## Streptomyces coelicolor SCO3487 Hydrolase

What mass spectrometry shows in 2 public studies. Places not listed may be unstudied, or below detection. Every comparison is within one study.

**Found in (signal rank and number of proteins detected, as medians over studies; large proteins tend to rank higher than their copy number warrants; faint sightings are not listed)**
- cultured cells: #300 of 2000 (2 studies, 84 to 520)

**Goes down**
- Streptomyces coelicolor colonies grown on SFM agar; strain 2H1A vs wild type: 14x (n=3)
- Streptomyces coelicolor colonies grown on SFM agar; strain 8H1B vs wild type: 7.8x (n=3)
- Streptomyces coelicolor colonies grown on SFM agar; strain 9H1A vs wild type: 4.3x (n=3)
- Streptomyces coelicolor colonies grown on SFM agar; strain 9H1B vs wild type: 9.2x (n=3)